== BRG1 (SMARCA4) immunoprecipitation from nuclear extracts of human embryonic stem cell-derived retinal pigment epithelium ==

BRG1, encoded by SMARCA4, is one of the two alternative ATPase subunits of the mammalian SWI/SNF (BAF) chromatin-remodelling complexes, which open chromatin at gene regulatory regions. Nuclear extracts from differentiated retinal pigment epithelium derived from human embryonic stem cells were immunoprecipitated with an anti-BRG1 antibody and compared with a non-specific IgG pull-down. The study explored whether the eye transcription factors LHX2 and OTX2 act together with BAF complexes to drive the pigment epithelium gene programme.

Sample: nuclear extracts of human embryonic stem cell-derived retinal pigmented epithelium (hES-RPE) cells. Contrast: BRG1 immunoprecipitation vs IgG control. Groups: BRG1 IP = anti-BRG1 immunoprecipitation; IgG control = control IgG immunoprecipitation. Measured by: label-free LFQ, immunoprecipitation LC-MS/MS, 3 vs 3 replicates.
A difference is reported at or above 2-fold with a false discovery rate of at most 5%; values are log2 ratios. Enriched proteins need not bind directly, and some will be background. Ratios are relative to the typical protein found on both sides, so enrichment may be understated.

Of 600 proteins compared, 38 were enriched.

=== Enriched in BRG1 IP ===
SMARCA4 (SWI/SNF-related matrix-associated actin-dependent regulator of chromatin subfamily A member 4): +10.0; ACTL6A (Actin-like protein 6A): +8.8; DPF2 (Zinc finger protein ubi-d4): +8.3; SMARCB1 (SWI/SNF-related matrix-associated actin-dependent regulator of chromatin subfamily B member 1): +7.4; SMARCC2 (SWI/SNF complex subunit SMARCC2): +7.3; RPS18 (Small ribosomal subunit protein uS13): +2.9; VIM (Vimentin): +1.5.

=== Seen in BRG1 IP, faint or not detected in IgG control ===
SMARCE1 (SWI/SNF-related matrix-associated actin-dependent regulator of chromatin subfamily E member 1): 3/3 replicates; SMARCD2 (SWI/SNF-related matrix-associated actin-dependent regulator of chromatin subfamily D member 2): 3/3 replicates; SMARCD1 (SWI/SNF-related matrix-associated actin-dependent regulator of chromatin subfamily D member 1): 3/3 replicates; ARID2 (AT-rich interactive domain-containing protein 2): 3/3 replicates; SS18L1 (Calcium-responsive transactivator): 3/3 replicates; BCL7A (B-cell CLL/lymphoma 7 protein family member A): 3/3 replicates; SMARCD3 (SWI/SNF-related matrix-associated actin-dependent regulator of chromatin subfamily D member 3): 3/3 replicates; BRD7 (Bromodomain-containing protein 7): 3/3 replicates; BICRA (BRD4-interacting chromatin-remodeling complex-associated protein): 3/3 replicates; BCL7C (B-cell CLL/lymphoma 7 protein family member C): 3/3 replicates; PHF10 (PHD finger protein 10): 3/3 replicates; BICRAL (BRD4-interacting chromatin-remodeling complex-associated protein-like): 3/3 replicates; SS18 (Protein SSXT): 3/3 replicates; BASP1 (Brain acid soluble protein 1): 3/3 replicates; BRD9 (Bromodomain-containing protein 9): 3/3 replicates.
DERPC (Decreased expression in renal and prostate cancer protein): 3/3 replicates; RUVBL1 (RuvB-like 1): 3/3 replicates; ALDH2 (Aldehyde dehydrogenase, mitochondrial): 3/3 replicates; G3BP2 (Ras GTPase-activating protein-binding protein 2): 3/3 replicates; CYP27A1 (Sterol 26-hydroxylase, mitochondrial): 3/3 replicates; SELENBP1 (Methanethiol oxidase): 3/3 replicates; CNDP2 (Cytosolic non-specific dipeptidase): 3/3 replicates; ARHGAP1 (Rho GTPase-activating protein 1): 3/3 replicates; SERBP1 (SERPINE1 mRNA-binding protein 1): 3/3 replicates; ALDH5A1 (Succinate-semialdehyde dehydrogenase, mitochondrial): 3/3 replicates; DLD (Dihydrolipoyl dehydrogenase, mitochondrial): 3/3 replicates; CSNK2A2 (Casein kinase II subunit alpha'): 3/3 replicates; PI4K2A (Phosphatidylinositol 4-kinase type 2-alpha): 3/3 replicates; GSR (Glutathione reductase, mitochondrial): 3/3 replicates; DPF3 (Zinc finger protein DPF3): 3/3 replicates.
BCL7B (B-cell CLL/lymphoma 7 protein family member B): 3/3 replicates.

The most enriched proteins are the bait and well-known SWI/SNF subunits, including ACTL6A, SMARCB1, SMARCC2, SMARCE1, the DPF and SMARCD families and the BCL7 and SS18 proteins. ARID2, PHF10 and BRD7 (specific to the PBAF form) and BICRA/BICRAL (specific to the non-canonical GBAF form) are also present, so the antibody captures several distinct BAF assemblies. Enrichment is measured against IgG background and does not give the stoichiometry of the complexes.